**Equus caballus enoyl-CoA delta isomerase 2 (ECI2)**

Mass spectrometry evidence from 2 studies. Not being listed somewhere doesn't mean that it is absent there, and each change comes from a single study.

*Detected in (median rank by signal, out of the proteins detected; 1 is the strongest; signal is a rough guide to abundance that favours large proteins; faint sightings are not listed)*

* myofibroblasts	rank 1800 of 3200 (1 study)
* right ventricle	rank 2400 of 4600 (1 study)
* left ventricle	rank 2400 of 4500 (1 study)
* left atrium	rank 2900 of 4500 (1 study)
* right atrium	rank 3200 of 4800 (1 study)